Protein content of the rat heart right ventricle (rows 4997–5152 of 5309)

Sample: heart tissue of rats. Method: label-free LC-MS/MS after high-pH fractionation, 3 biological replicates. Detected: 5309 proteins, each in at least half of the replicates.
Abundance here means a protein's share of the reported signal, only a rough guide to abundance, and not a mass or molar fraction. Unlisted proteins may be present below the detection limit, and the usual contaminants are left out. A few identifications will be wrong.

{"Rank": 4997, "Symbol": "LOC691485", "Accession": "ENSRNOP00000017504", "Protein": "hypothetical protein LOC691485", "Abundance (ppm)": 1.1, "Seen in": "3/3"}
{"Rank": 4998, "Symbol": "Unc119", "Accession": "Q62885", "Protein": "Protein unc-119 homolog A", "Abundance (ppm)": 1.1, "Seen in": "3/3"}
{"Rank": 4999, "Symbol": "ENSRNOG00000045899", "Accession": "ENSRNOP00000067112", "Protein": "PET117 homolog (S. cerevisiae)", "Abundance (ppm)": 1.1, "Seen in": "3/3"}
{"Rank": 5000, "Symbol": "Nod1", "Accession": "ENSRNOP00000014324", "Protein": "nucleotide-binding oligomerization domain containing 1", "Abundance (ppm)": 1.1, "Seen in": "3/3"}
{"Rank": 5001, "Symbol": "Itch", "Accession": "ENSRNOP00000024411", "Protein": "itchy E3 ubiquitin protein ligase", "Abundance (ppm)": 1.1, "Seen in": "3/3"}
{"Rank": 5002, "Symbol": "Ncor1", "Accession": "ENSRNOP00000054491", "Protein": "nuclear receptor co-repressor 1", "Abundance (ppm)": 1.1, "Seen in": "2/3"}
{"Rank": 5003, "Symbol": "Cyld", "Accession": "ENSRNOP00000018888", "Protein": "cylindromatosis (turban tumor syndrome)", "Abundance (ppm)": 1.1, "Seen in": "2/3"}
{"Rank": 5004, "Symbol": "Apbb2", "Accession": "ENSRNOP00000040294", "Protein": "amyloid beta (A4) precursor protein-binding, family B, member 2", "Abundance (ppm)": 1.1, "Seen in": "2/3"}
{"Rank": 5005, "Symbol": "Itpkb", "Accession": "P42335", "Protein": "Inositol-trisphosphate 3-kinase B", "Abundance (ppm)": 1.1, "Seen in": "2/3"}
{"Rank": 5006, "Symbol": "Cd14", "Accession": "Q63691", "Protein": "Monocyte differentiation antigen CD14", "Abundance (ppm)": 1.1, "Seen in": "2/3"}
{"Rank": 5007, "Symbol": "Jund", "Accession": "ENSRNOP00000026470", "Protein": "jun D proto-oncogene", "Abundance (ppm)": 1.1, "Seen in": "2/3"}
{"Rank": 5008, "Symbol": "Gimap7", "Accession": "ENSRNOP00000055940", "Protein": "GTPase, IMAP family member 7", "Abundance (ppm)": 1.1, "Seen in": "3/3"}
{"Rank": 5009, "Symbol": "Pdgfra", "Accession": "ENSRNOP00000003077", "Protein": "platelet derived growth factor receptor, alpha polypeptide", "Abundance (ppm)": 1.1, "Seen in": "2/3"}
{"Rank": 5010, "Symbol": "Peak1", "Accession": "ENSRNOP00000061695", "Protein": "pseudopodium-enriched atypical kinase 1", "Abundance (ppm)": 1.1, "Seen in": "2/3"}
{"Rank": 5011, "Symbol": "Ctps2", "Accession": "ENSRNOP00000055810", "Protein": "CTP synthase 2", "Abundance (ppm)": 1.1, "Seen in": "3/3"}
{"Rank": 5012, "Symbol": "Rbpj", "Accession": "ENSRNOP00000065485", "Protein": "recombination signal binding protein for immunoglobulin kappa J region", "Abundance (ppm)": 1.1, "Seen in": "3/3"}
{"Rank": 5013, "Symbol": "Gca", "Accession": "ENSRNOP00000009697", "Protein": "grancalcin", "Abundance (ppm)": 1.1, "Seen in": "2/3"}
{"Rank": 5014, "Symbol": "Tcf25", "Accession": "ENSRNOP00000048508", "Protein": "transcription factor 25 (basic helix-loop-helix)", "Abundance (ppm)": 1.1, "Seen in": "3/3"}
{"Rank": 5015, "Symbol": "Dhcr24", "Accession": "Q5BQE6", "Protein": "Delta(24)-sterol reductase", "Abundance (ppm)": 1.1, "Seen in": "2/3"}
{"Rank": 5016, "Symbol": "Idi1", "Accession": "ENSRNOP00000022389", "Protein": "isopentenyl-diphosphate delta isomerase 1", "Abundance (ppm)": 1.1, "Seen in": "2/3"}
{"Rank": 5017, "Symbol": "Lysmd3", "Accession": "Q5M836", "Protein": "LysM and putative peptidoglycan-binding domain-containing protein 3", "Abundance (ppm)": 1.1, "Seen in": "3/3"}
{"Rank": 5018, "Symbol": "Pqbp1", "Accession": "ENSRNOP00000010536", "Protein": "polyglutamine binding protein 1", "Abundance (ppm)": 1.1, "Seen in": "2/3"}
{"Rank": 5019, "Symbol": "Mier1", "Accession": "ENSRNOP00000063001", "Protein": "mesoderm induction early response 1, transcriptional regulator", "Abundance (ppm)": 1.1, "Seen in": "3/3"}
{"Rank": 5020, "Symbol": "Gpihbp1", "Accession": "ENSRNOP00000009811", "Protein": "glycosylphosphatidylinositol anchored high density lipoprotein binding protein 1", "Abundance (ppm)": 1.1, "Seen in": "3/3"}
{"Rank": 5021, "Symbol": "Heg1", "Accession": "ENSRNOP00000002443", "Protein": "heart development protein with EGF-like domains 1", "Abundance (ppm)": 1.1, "Seen in": "3/3"}
{"Rank": 5022, "Symbol": "Taok3", "Accession": "ENSRNOP00000001503", "Protein": "TAO kinase 3", "Abundance (ppm)": 1.1, "Seen in": "3/3"}
{"Rank": 5023, "Symbol": "Alox5", "Accession": "ENSRNOP00000017633", "Protein": "arachidonate 5-lipoxygenase", "Abundance (ppm)": 1.1, "Seen in": "3/3"}
{"Rank": 5024, "Symbol": "Gtf2f1", "Accession": "Q6AY96", "Protein": "General transcription factor IIF subunit 1", "Abundance (ppm)": 1, "Seen in": "3/3"}
{"Rank": 5025, "Symbol": "RGD1310127", "Accession": "ENSRNOP00000027290", "Protein": "similar to cDNA sequence BC017158", "Abundance (ppm)": 1, "Seen in": "2/3"}
{"Rank": 5026, "Symbol": "Ralgapa1", "Accession": "O55007", "Protein": "Ral GTPase-activating protein subunit alpha-1", "Abundance (ppm)": 1, "Seen in": "2/3"}
{"Rank": 5027, "Symbol": "Fam171a1", "Accession": "ENSRNOP00000054660", "Protein": "family with sequence similarity 171, member A1", "Abundance (ppm)": 1, "Seen in": "3/3"}
{"Rank": 5028, "Symbol": "Tfeb", "Accession": "ENSRNOP00000037517", "Protein": "transcription factor EB", "Abundance (ppm)": 1, "Seen in": "2/3"}
{"Rank": 5029, "Symbol": "Man1a2", "Accession": "ENSRNOP00000060243", "Protein": "mannosidase, alpha, class 1A, member 2", "Abundance (ppm)": 1, "Seen in": "2/3"}
{"Rank": 5030, "Symbol": "Mlkl", "Accession": "ENSRNOP00000067625", "Protein": "mixed lineage kinase domain-like", "Abundance (ppm)": 1, "Seen in": "2/3"}
{"Rank": 5031, "Symbol": "Bcar1", "Accession": "ENSRNOP00000039940", "Protein": "breast cancer anti-estrogen resistance 1", "Abundance (ppm)": 1, "Seen in": "2/3"}
{"Rank": 5032, "Symbol": "Tmod3", "Accession": "ENSRNOP00000013852", "Protein": "tropomodulin 3", "Abundance (ppm)": 1, "Seen in": "2/3"}
{"Rank": 5033, "Symbol": "Tmem88", "Accession": "ENSRNOP00000013439", "Protein": "transmembrane protein 88", "Abundance (ppm)": 1, "Seen in": "3/3"}
{"Rank": 5034, "Symbol": "Rpl7l1", "Accession": "ENSRNOP00000021803", "Protein": "ribosomal protein L7-like 1", "Abundance (ppm)": 1, "Seen in": "3/3"}
{"Rank": 5035, "Symbol": "Msh2", "Accession": "ENSRNOP00000021538", "Protein": "mutS homolog 2", "Abundance (ppm)": 1, "Seen in": "3/3"}
{"Rank": 5036, "Symbol": "Neu1", "Accession": "ENSRNOP00000050614", "Protein": "neuraminidase 1", "Abundance (ppm)": 1, "Seen in": "2/3"}
{"Rank": 5037, "Symbol": "Itfg1", "Accession": "ENSRNOP00000021711", "Protein": "integrin alpha FG-GAP repeat containing 1", "Abundance (ppm)": 1, "Seen in": "2/3"}
{"Rank": 5038, "Symbol": "Nudt7", "Accession": "ENSRNOP00000032779", "Protein": "nudix (nucleoside diphosphate linked moiety X)-type motif 7", "Abundance (ppm)": 1, "Seen in": "3/3"}
{"Rank": 5039, "Symbol": "Myd88", "Accession": "Q6Y1S1", "Protein": "Myeloid differentiation primary response protein MyD88", "Abundance (ppm)": 1, "Seen in": "2/3"}
{"Rank": 5040, "Symbol": "Pxmp2", "Accession": "ENSRNOP00000053518", "Protein": "peroxisomal membrane protein 2", "Abundance (ppm)": 1, "Seen in": "2/3"}
{"Rank": 5041, "Symbol": "Abtb2", "Accession": "ENSRNOP00000038218", "Protein": "ankyrin repeat and BTB (POZ) domain containing 2", "Abundance (ppm)": 1, "Seen in": "3/3"}
{"Rank": 5042, "Symbol": "Mocs1", "Accession": "ENSRNOP00000063454", "Protein": "molybdenum cofactor synthesis 1", "Abundance (ppm)": 1, "Seen in": "2/3"}
{"Rank": 5043, "Symbol": "Thg1l", "Accession": "ENSRNOP00000007917", "Protein": "tRNA-histidine guanylyltransferase 1-like (S. cerevisiae)", "Abundance (ppm)": 1, "Seen in": "2/3"}
{"Rank": 5044, "Symbol": "Fam234b", "Accession": "ENSRNOP00000063612", "Protein": "similar to hypothetical protein DKFZp761D0211", "Abundance (ppm)": 1, "Seen in": "3/3"}
{"Rank": 5045, "Symbol": "Casz1", "Accession": "ENSRNOP00000018000", "Protein": "castor zinc finger 1", "Abundance (ppm)": 1, "Seen in": "3/3"}
{"Rank": 5046, "Symbol": "Pih1d1", "Accession": "ENSRNOP00000028022", "Protein": "PIH1 domain containing 1", "Abundance (ppm)": 1, "Seen in": "2/3"}
{"Rank": 5047, "Symbol": "Pip4k2a", "Accession": "Q9R0I8", "Protein": "Phosphatidylinositol 5-phosphate 4-kinase type-2 alpha", "Abundance (ppm)": 1, "Seen in": "2/3"}
{"Rank": 5048, "Symbol": "Tmem115", "Accession": "ENSRNOP00000031879", "Protein": "transmembrane protein 115", "Abundance (ppm)": 1, "Seen in": "2/3"}
{"Rank": 5049, "Symbol": "Man1a1", "Accession": "ENSRNOP00000054231", "Protein": "mannosidase, alpha, class 1A, member 1", "Abundance (ppm)": 1, "Seen in": "2/3"}
{"Rank": 5050, "Symbol": "Rxrg", "Accession": "ENSRNOP00000006117", "Protein": "retinoid X receptor gamma", "Abundance (ppm)": 1, "Seen in": "2/3"}
{"Rank": 5051, "Symbol": "Ppp1r18", "Accession": "ENSRNOP00000001084", "Protein": "protein phosphatase 1, regulatory subunit 18", "Abundance (ppm)": 1, "Seen in": "3/3"}
{"Rank": 5052, "Symbol": "Casp9", "Accession": "ENSRNOP00000017972", "Protein": "caspase 9, apoptosis-related cysteine peptidase", "Abundance (ppm)": 1, "Seen in": "2/3"}
{"Rank": 5053, "Symbol": "Efemp2", "Accession": "ENSRNOP00000040335", "Protein": "EGF-containing fibulin-like extracellular matrix protein 2", "Abundance (ppm)": 1, "Seen in": "3/3"}
{"Rank": 5054, "Symbol": "Akap11", "Accession": "ENSRNOP00000054952", "Protein": "A kinase (PRKA) anchor protein 11", "Abundance (ppm)": 1, "Seen in": "3/3"}
{"Rank": 5055, "Symbol": "Stxbp2", "Accession": "ENSRNOP00000001322", "Protein": "syntaxin binding protein 2", "Abundance (ppm)": 1, "Seen in": "3/3"}
{"Rank": 5056, "Symbol": "Pdk3", "Accession": "ENSRNOP00000017370", "Protein": "pyruvate dehydrogenase kinase, isozyme 3", "Abundance (ppm)": 1, "Seen in": "3/3"}
{"Rank": 5057, "Symbol": "Arf2", "Accession": "P84082", "Protein": "ADP-ribosylation factor 2", "Abundance (ppm)": 1, "Seen in": "3/3"}
{"Rank": 5058, "Symbol": "Pafah2", "Accession": "ENSRNOP00000034439", "Protein": "platelet-activating factor acetylhydrolase 2", "Abundance (ppm)": 0.99, "Seen in": "2/3"}
{"Rank": 5059, "Symbol": "Tspan13", "Accession": "Q5FVL6", "Protein": "Tetraspanin-13", "Abundance (ppm)": 0.99, "Seen in": "2/3"}
{"Rank": 5060, "Symbol": "Iws1", "Accession": "Q3SWT4", "Protein": "Protein IWS1 homolog", "Abundance (ppm)": 0.99, "Seen in": "2/3"}
{"Rank": 5061, "Symbol": "Aox2", "Accession": "ENSRNOP00000047535", "Protein": "aldehyde oxidase 2", "Abundance (ppm)": 0.99, "Seen in": "2/3"}
{"Rank": 5062, "Symbol": "Aagab", "Accession": "Q9R0Z7", "Protein": "Alpha- and gamma-adaptin-binding protein p34", "Abundance (ppm)": 0.98, "Seen in": "3/3"}
{"Rank": 5063, "Symbol": "Ldlrap1", "Accession": "ENSRNOP00000000163", "Protein": "low density lipoprotein receptor adaptor protein 1", "Abundance (ppm)": 0.98, "Seen in": "2/3"}
{"Rank": 5064, "Symbol": "Mtfmt", "Accession": "ENSRNOP00000019671", "Protein": "mitochondrial methionyl-tRNA formyltransferase", "Abundance (ppm)": 0.98, "Seen in": "2/3"}
{"Rank": 5065, "Symbol": "Slco3a1", "Accession": "ENSRNOP00000049659", "Protein": "solute carrier organic anion transporter family, member 3a1", "Abundance (ppm)": 0.98, "Seen in": "2/3"}
{"Rank": 5066, "Symbol": "Nxf1", "Accession": "ENSRNOP00000026033", "Protein": "nuclear RNA export factor 1", "Abundance (ppm)": 0.98, "Seen in": "2/3"}
{"Rank": 5067, "Symbol": "Rps6ka4", "Accession": "ENSRNOP00000028678", "Protein": "ribosomal protein S6 kinase, polypeptide 4", "Abundance (ppm)": 0.98, "Seen in": "2/3"}
{"Rank": 5068, "Symbol": "Icam1", "Accession": "ENSRNOP00000028066", "Protein": "intercellular adhesion molecule 1", "Abundance (ppm)": 0.98, "Seen in": "2/3"}
{"Rank": 5069, "Symbol": "Ddr2", "Accession": "ENSRNOP00000003901", "Protein": "discoidin domain receptor tyrosine kinase 2", "Abundance (ppm)": 0.98, "Seen in": "2/3"}
{"Rank": 5070, "Symbol": "Swi5", "Accession": "ENSRNOP00000029603", "Protein": "SWI5 recombination repair homolog (yeast)", "Abundance (ppm)": 0.98, "Seen in": "2/3"}
{"Rank": 5071, "Symbol": "Tdrd7", "Accession": "ENSRNOP00000013726", "Protein": "tudor domain containing 7", "Abundance (ppm)": 0.98, "Seen in": "2/3"}
{"Rank": 5072, "Symbol": "Plcl2", "Accession": "ENSRNOP00000018146", "Protein": "phospholipase C-like 2", "Abundance (ppm)": 0.97, "Seen in": "2/3"}
{"Rank": 5073, "Symbol": "Tmem161b", "Accession": "ENSRNOP00000049795", "Protein": "transmembrane protein 161B", "Abundance (ppm)": 0.97, "Seen in": "2/3"}
{"Rank": 5074, "Symbol": "Ythdf2", "Accession": "ENSRNOP00000014479", "Protein": "YTH domain family, member 2", "Abundance (ppm)": 0.97, "Seen in": "2/3"}
{"Rank": 5075, "Symbol": "Abca9", "Accession": "ENSRNOP00000005775", "Protein": "ATP-binding cassette, subfamily A (ABC1), member 9", "Abundance (ppm)": 0.97, "Seen in": "2/3"}
{"Rank": 5076, "Symbol": "Gnl3", "Accession": "Q811S9", "Protein": "Guanine nucleotide-binding protein-like 3", "Abundance (ppm)": 0.97, "Seen in": "2/3"}
{"Rank": 5077, "Symbol": "Eif4ebp3", "Accession": "ENSRNOP00000024825", "Protein": "ankyrin repeat and KH domain containing 1", "Abundance (ppm)": 0.96, "Seen in": "3/3"}
{"Rank": 5078, "Symbol": "Syne3", "Accession": "ENSRNOP00000036723", "Protein": "spectrin repeat containing, nuclear envelope family member 3", "Abundance (ppm)": 0.96, "Seen in": "3/3"}
{"Rank": 5079, "Symbol": "Khk", "Accession": "ENSRNOP00000046296", "Protein": "ketohexokinase", "Abundance (ppm)": 0.96, "Seen in": "2/3"}
{"Rank": 5080, "Symbol": "Nkiras2", "Accession": "ENSRNOP00000024543", "Protein": "NFKB inhibitor interacting Ras-like 2", "Abundance (ppm)": 0.96, "Seen in": "2/3"}
{"Rank": 5081, "Symbol": "Cep68", "Accession": "ENSRNOP00000035901", "Protein": "centrosomal protein 68", "Abundance (ppm)": 0.96, "Seen in": "3/3"}
{"Rank": 5082, "Symbol": "Tsc22d2", "Accession": "ENSRNOP00000062527", "Protein": "TSC22 domain family, member 2", "Abundance (ppm)": 0.95, "Seen in": "2/3"}
{"Rank": 5083, "Symbol": "Pdcd2", "Accession": "P47816", "Protein": "Programmed cell death protein 2", "Abundance (ppm)": 0.95, "Seen in": "3/3"}
{"Rank": 5084, "Symbol": "Cd2bp2", "Accession": "ENSRNOP00000023285", "Protein": "Cd2 (cytoplasmic tail) binding protein 2", "Abundance (ppm)": 0.95, "Seen in": "2/3"}
{"Rank": 5085, "Symbol": "Arhgef40", "Accession": "ENSRNOP00000037837", "Protein": "Rho guanine nucleotide exchange factor (GEF) 40", "Abundance (ppm)": 0.95, "Seen in": "2/3"}
{"Rank": 5086, "Symbol": "Ngp", "Accession": "ENSRNOP00000032468", "Protein": "neutrophilic granule protein", "Abundance (ppm)": 0.94, "Seen in": "3/3"}
{"Rank": 5087, "Symbol": "Mef2a", "Accession": "ENSRNOP00000065122", "Protein": "myocyte enhancer factor 2a", "Abundance (ppm)": 0.94, "Seen in": "2/3"}
{"Rank": 5088, "Symbol": "Psmd10", "Accession": "ENSRNOP00000064070", "Protein": "proteasome (prosome, macropain) 26S subunit, non-ATPase, 10", "Abundance (ppm)": 0.93, "Seen in": "3/3"}
{"Rank": 5089, "Symbol": "Brix1", "Accession": "ENSRNOP00000024285", "Protein": "BRX1, biogenesis of ribosomes, homolog (S. cerevisiae)", "Abundance (ppm)": 0.93, "Seen in": "3/3"}
{"Rank": 5090, "Symbol": "Ppig", "Accession": "ENSRNOP00000010216", "Protein": "peptidylprolyl isomerase G", "Abundance (ppm)": 0.93, "Seen in": "2/3"}
{"Rank": 5091, "Symbol": "Mettl22", "Accession": "ENSRNOP00000003700", "Protein": "methyltransferase like 22", "Abundance (ppm)": 0.93, "Seen in": "2/3"}
{"Rank": 5092, "Symbol": "Mgrn1", "Accession": "ENSRNOP00000004416", "Protein": "mahogunin ring finger 1, E3 ubiquitin protein ligase", "Abundance (ppm)": 0.93, "Seen in": "2/3"}
{"Rank": 5093, "Symbol": "Nelfa", "Accession": "ENSRNOP00000021593", "Protein": "negative elongation factor complex member A", "Abundance (ppm)": 0.93, "Seen in": "2/3"}
{"Rank": 5094, "Symbol": "Dkk3", "Accession": "ENSRNOP00000022301", "Protein": "dickkopf WNT signaling pathway inhibitor 3", "Abundance (ppm)": 0.93, "Seen in": "3/3"}
{"Rank": 5095, "Symbol": "Ints7", "Accession": "ENSRNOP00000005715", "Protein": "integrator complex subunit 7", "Abundance (ppm)": 0.93, "Seen in": "2/3"}
{"Rank": 5096, "Symbol": "Tm9sf1", "Accession": "Q66HF2", "Protein": "Transmembrane 9 superfamily member 1", "Abundance (ppm)": 0.93, "Seen in": "2/3"}
{"Rank": 5097, "Symbol": "Wdr59", "Accession": "ENSRNOP00000039886", "Protein": "WD repeat domain 59", "Abundance (ppm)": 0.92, "Seen in": "3/3"}
{"Rank": 5098, "Symbol": "Selp", "Accession": "ENSRNOP00000068338", "Protein": "selectin P", "Abundance (ppm)": 0.92, "Seen in": "2/3"}
{"Rank": 5099, "Symbol": "Chl1", "Accession": "ENSRNOP00000067122", "Protein": "cell adhesion molecule L1-like", "Abundance (ppm)": 0.92, "Seen in": "2/3"}
{"Rank": 5100, "Symbol": "Bloc1s4", "Accession": "ENSRNOP00000008127", "Protein": "biogenesis of lysosomal organelles complex-1, subunit 4, cappuccino", "Abundance (ppm)": 0.92, "Seen in": "2/3"}
{"Rank": 5101, "Symbol": "Mad1l1", "Accession": "ENSRNOP00000001709", "Protein": "MAD1 mitotic arrest deficient-like 1 (yeast)", "Abundance (ppm)": 0.92, "Seen in": "2/3"}
{"Rank": 5102, "Symbol": "Mrpl52", "Accession": "ENSRNOP00000056939", "Protein": "mitochondrial ribosomal protein L52", "Abundance (ppm)": 0.91, "Seen in": "2/3"}
{"Rank": 5103, "Symbol": "Cenpv", "Accession": "ENSRNOP00000004127", "Protein": "centromere protein V", "Abundance (ppm)": 0.91, "Seen in": "2/3"}
{"Rank": 5104, "Symbol": "Naa20", "Accession": "ENSRNOP00000014047", "Protein": "N(alpha)-acetyltransferase 20, NatB catalytic subunit", "Abundance (ppm)": 0.91, "Seen in": "2/3"}
{"Rank": 5105, "Symbol": "Psmg2", "Accession": "ENSRNOP00000024126", "Protein": "proteasome (prosome, macropain) assembly chaperone 2", "Abundance (ppm)": 0.9, "Seen in": "2/3"}
{"Rank": 5106, "Symbol": "Tspan6", "Accession": "ENSRNOP00000005165", "Protein": "tetraspanin 6", "Abundance (ppm)": 0.9, "Seen in": "2/3"}
{"Rank": 5107, "Symbol": "Klhl40", "Accession": "ENSRNOP00000026234", "Protein": "kelch-like family member 40", "Abundance (ppm)": 0.9, "Seen in": "2/3"}
{"Rank": 5108, "Symbol": "Arfgap3", "Accession": "Q4KLN7", "Protein": "ADP-ribosylation factor GTPase-activating protein 3", "Abundance (ppm)": 0.9, "Seen in": "2/3"}
{"Rank": 5109, "Symbol": "Pold2", "Accession": "ENSRNOP00000019288", "Protein": "polymerase (DNA directed), delta 2, accessory subunit", "Abundance (ppm)": 0.9, "Seen in": "3/3"}
{"Rank": 5110, "Symbol": "Ptprs", "Accession": "Q64605", "Protein": "Receptor-type tyrosine-protein phosphatase S", "Abundance (ppm)": 0.9, "Seen in": "3/3"}
{"Rank": 5111, "Symbol": "Ncoa1", "Accession": "ENSRNOP00000061906", "Protein": "nuclear receptor coactivator 1", "Abundance (ppm)": 0.89, "Seen in": "3/3"}
{"Rank": 5112, "Symbol": "Dtnb", "Accession": "ENSRNOP00000057536", "Protein": "dystrobrevin, beta", "Abundance (ppm)": 0.89, "Seen in": "2/3"}
{"Rank": 5113, "Symbol": "Alg13", "Accession": "Q5I0K7", "Protein": "UDP-N-acetylglucosamine transferase subunit ALG13", "Abundance (ppm)": 0.89, "Seen in": "2/3"}
{"Rank": 5114, "Symbol": "Cd5l", "Accession": "ENSRNOP00000053854", "Protein": "Cd5 molecule-like", "Abundance (ppm)": 0.89, "Seen in": "2/3"}
{"Rank": 5115, "Symbol": "Phyhd1", "Accession": "ENSRNOP00000022552", "Protein": "phytanoyl-CoA dioxygenase domain containing 1", "Abundance (ppm)": 0.89, "Seen in": "2/3"}
{"Rank": 5116, "Symbol": "Heatr5b", "Accession": "ENSRNOP00000035203", "Protein": "HEAT repeat containing 5B", "Abundance (ppm)": 0.89, "Seen in": "2/3"}
{"Rank": 5117, "Symbol": "Gatad2a", "Accession": "ENSRNOP00000027943", "Protein": "GATA zinc finger domain containing 2A", "Abundance (ppm)": 0.89, "Seen in": "2/3"}
{"Rank": 5118, "Symbol": "Cgnl1", "Accession": "ENSRNOP00000023458", "Protein": "cingulin-like 1", "Abundance (ppm)": 0.89, "Seen in": "2/3"}
{"Rank": 5119, "Symbol": "Map4k4", "Accession": "ENSRNOP00000019180", "Protein": "mitogen-activated protein kinase kinase kinase kinase 4", "Abundance (ppm)": 0.88, "Seen in": "3/3"}
{"Rank": 5120, "Symbol": "Ypel5", "Accession": "ENSRNOP00000038910", "Protein": "yippee-like 5 (Drosophila)", "Abundance (ppm)": 0.88, "Seen in": "2/3"}
{"Rank": 5121, "Symbol": "Reck", "Accession": "ENSRNOP00000057015", "Protein": "reversion-inducing-cysteine-rich protein with kazal motifs", "Abundance (ppm)": 0.88, "Seen in": "3/3"}
{"Rank": 5122, "Symbol": "Lcp2", "Accession": "ENSRNOP00000050879", "Protein": "lymphocyte cytosolic protein 2", "Abundance (ppm)": 0.88, "Seen in": "2/3"}
{"Rank": 5123, "Symbol": "Proz", "Accession": "ENSRNOP00000026666", "Protein": "protein Z, vitamin K-dependent plasma glycoprotein", "Abundance (ppm)": 0.87, "Seen in": "2/3"}
{"Rank": 5124, "Symbol": "Zmiz1", "Accession": "ENSRNOP00000014003", "Protein": "zinc finger, MIZ-type containing 1", "Abundance (ppm)": 0.87, "Seen in": "3/3"}
{"Rank": 5125, "Symbol": "Sfxn4", "Accession": "ENSRNOP00000051558", "Protein": "sideroflexin 4", "Abundance (ppm)": 0.87, "Seen in": "3/3"}
{"Rank": 5126, "Symbol": "LOC288913", "Accession": "ENSRNOP00000066410", "Protein": "similar to LEYDIG CELL TUMOR 10 KD PROTEIN", "Abundance (ppm)": 0.86, "Seen in": "2/3"}
{"Rank": 5127, "Symbol": "Nt5m", "Accession": "ENSRNOP00000004448", "Protein": "5,3-nucleotidase, mitochondrial", "Abundance (ppm)": 0.86, "Seen in": "2/3"}
{"Rank": 5128, "Symbol": "Zfand2b", "Accession": "Q4KLG9", "Protein": "AN1-type zinc finger protein 2B", "Abundance (ppm)": 0.86, "Seen in": "2/3"}
{"Rank": 5129, "Symbol": "Rapgef1", "Accession": "ENSRNOP00000057696", "Protein": "Rap guanine nucleotide exchange factor (GEF) 1", "Abundance (ppm)": 0.86, "Seen in": "2/3"}
{"Rank": 5130, "Symbol": "Phactr4", "Accession": "ENSRNOP00000065513", "Protein": "phosphatase and actin regulator 4", "Abundance (ppm)": 0.86, "Seen in": "3/3"}
{"Rank": 5131, "Symbol": "Acsl3", "Accession": "ENSRNOP00000020161", "Protein": "acyl-CoA synthetase long-chain family member 3", "Abundance (ppm)": 0.86, "Seen in": "2/3"}
{"Rank": 5132, "Symbol": "Pelp1", "Accession": "ENSRNOP00000026102", "Protein": "proline, glutamate and leucine rich protein 1", "Abundance (ppm)": 0.85, "Seen in": "2/3"}
{"Rank": 5133, "Symbol": "Nup50", "Accession": "ENSRNOP00000018155", "Protein": "nuclear pore associated protein", "Abundance (ppm)": 0.85, "Seen in": "2/3"}
{"Rank": 5134, "Symbol": "Rnf11", "Accession": "ENSRNOP00000064618", "Protein": "similar to RING finger protein 11 (NEDD4 WW domain-binding protein 2) (Sid 1669)", "Abundance (ppm)": 0.85, "Seen in": "2/3"}
{"Rank": 5135, "Symbol": "Surf2", "Accession": "ENSRNOP00000065830", "Protein": "surfeit locus protein 2-like", "Abundance (ppm)": 0.85, "Seen in": "2/3"}
{"Rank": 5136, "Symbol": "Scaf4", "Accession": "ENSRNOP00000047258", "Protein": "SR-related CTD-associated factor 4", "Abundance (ppm)": 0.85, "Seen in": "2/3"}
{"Rank": 5137, "Symbol": "Atat1", "Accession": "ENSRNOP00000001065", "Protein": "alpha tubulin acetyltransferase 1", "Abundance (ppm)": 0.85, "Seen in": "3/3"}
{"Rank": 5138, "Symbol": "Atp9a", "Accession": "ENSRNOP00000064988", "Protein": "ATPase, class II, type 9A", "Abundance (ppm)": 0.85, "Seen in": "2/3"}
{"Rank": 5139, "Symbol": "Far1", "Accession": "ENSRNOP00000068284", "Protein": "fatty acyl CoA reductase 1", "Abundance (ppm)": 0.84, "Seen in": "2/3"}
{"Rank": 5140, "Symbol": "Ndc1", "Accession": "ENSRNOP00000014275", "Protein": "NDC1 transmembrane nucleoporin", "Abundance (ppm)": 0.84, "Seen in": "2/3"}
{"Rank": 5141, "Symbol": "Rab34", "Accession": "Q5U1Y1", "Protein": "Ras-related protein Rab-34", "Abundance (ppm)": 0.84, "Seen in": "2/3"}
{"Rank": 5142, "Symbol": "Nrf1", "Accession": "ENSRNOP00000011851", "Protein": "nuclear respiratory factor 1", "Abundance (ppm)": 0.84, "Seen in": "2/3"}
{"Rank": 5143, "Symbol": "Ascc2", "Accession": "ENSRNOP00000060720", "Protein": "activating signal cointegrator 1 complex subunit 2", "Abundance (ppm)": 0.84, "Seen in": "2/3"}
{"Rank": 5144, "Symbol": "Patl1", "Accession": "B5DF93", "Protein": "Protein PAT1 homolog 1", "Abundance (ppm)": 0.84, "Seen in": "2/3"}
{"Rank": 5145, "Symbol": "Rmdn2", "Accession": "Q498D5", "Protein": "Regulator of microtubule dynamics protein 2", "Abundance (ppm)": 0.84, "Seen in": "2/3"}
{"Rank": 5146, "Symbol": "Tcea3", "Accession": "ENSRNOP00000015776", "Protein": "transcription elongation factor A (SII), 3", "Abundance (ppm)": 0.83, "Seen in": "3/3"}
{"Rank": 5147, "Symbol": "Npr2", "Accession": "ENSRNOP00000021802", "Protein": "natriuretic peptide receptor 2", "Abundance (ppm)": 0.83, "Seen in": "2/3"}
{"Rank": 5148, "Symbol": "Ubap1", "Accession": "Q5XIS7", "Protein": "Ubiquitin-associated protein 1", "Abundance (ppm)": 0.83, "Seen in": "2/3"}
{"Rank": 5149, "Symbol": "Tmed8", "Accession": "ENSRNOP00000066645", "Protein": "transmembrane emp24 domain containing 8", "Abundance (ppm)": 0.82, "Seen in": "2/3"}
{"Rank": 5150, "Symbol": "Clic3", "Accession": "ENSRNOP00000020497", "Protein": "chloride intracellular channel 3", "Abundance (ppm)": 0.82, "Seen in": "2/3"}
{"Rank": 5151, "Symbol": "Vasn", "Accession": "ENSRNOP00000005490", "Protein": "vasorin", "Abundance (ppm)": 0.82, "Seen in": "2/3"}
{"Rank": 5152, "Symbol": "Plekhb2", "Accession": "ENSRNOP00000019419", "Protein": "pleckstrin homology domain containing, family B (evectins) member 2", "Abundance (ppm)": 0.82, "Seen in": "2/3"}